Title: PE 39:6

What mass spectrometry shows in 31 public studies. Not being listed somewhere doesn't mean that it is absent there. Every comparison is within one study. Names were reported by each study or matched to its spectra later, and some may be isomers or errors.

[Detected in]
* liver (Mus musculus) — 6 studies
* blood plasma (Homo sapiens) — 3 studies
* sciatic nerve (Mus musculus) — 3 studies
* Huh-7 Lok cells (Homo sapiens) — 2 studies
* brain (Mus musculus) — 2 studies
* ear skin (Mus musculus) — 2 studies
* kidney (Mus musculus) — 2 studies
* retina (Mus musculus) — 2 studies
* blood plasma (Mus musculus) — 2 studies
* skeletal muscle (Mus musculus) — 2 studies
* lung airways (Mus musculus) — 2 studies
* Huh7 cells (Homo sapiens) — 1 study
* GSC 8-11 cells (Homo sapiens) — 1 study
* prostate (Homo sapiens) — 1 study
* umbilical cord blood plasma (Homo sapiens) — 1 study
* cord blood plasma (Homo sapiens) — 1 study
* frontal cortex (Homo sapiens) — 1 study
* Hep3B cells (Homo sapiens) — 1 study
* eye (Mus musculus) — 1 study
* white adipose tissue (Mus musculus) — 1 study
* dorsal root ganglion (Mus musculus) — 1 study
* epididymal adipose tissue (Mus musculus) — 1 study
* cerebral cortex (Mus musculus) — 1 study
* mPDAC1 cells (Mus musculus) — 1 study
* pancreatic cancer cells (Mus musculus) — 1 study
* supraspinatus muscle (Rattus norvegicus) — 1 study
* distal colon (Rattus norvegicus) — 1 study
* colon (Rattus norvegicus) — 1 study
* intestinal neoplasm (Rattus norvegicus) — 1 study

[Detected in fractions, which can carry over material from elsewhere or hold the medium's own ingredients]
* frontal cortex, extracellular vesicles (Homo sapiens) — 1 study
* gastrocnemius muscle, mitochondria (Rattus norvegicus) — 1 study

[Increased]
* high-fat diet vs control diet, at 16 weeks, in blood plasma of male C57BL/6 mice: 1.5x (n=10)
* naphthalene (24 h) vs control, in microdissected lung conducting airways of female mice: 1.8x (n=6)

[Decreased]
* isoproterenol-induced myocardial ischemia vs control, in plasma of male Sprague-Dawley rats: 1.9x (n=6)
* Fads2 knockout vs wild type, in liver of 8-10 week old male C57BL/6J mice: 1.8x (n=3)
* 30 days after rotator cuff tear vs before tear, in left supraspinatus muscle of rats: 2x (n=5)
* 10 days after rotator cuff tear vs before tear, in left supraspinatus muscle of rats: 2x (n=5)

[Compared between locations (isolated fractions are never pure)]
* cord blood vs first trimester maternal plasma, in Homo sapiens: 1.7x lower (n=44)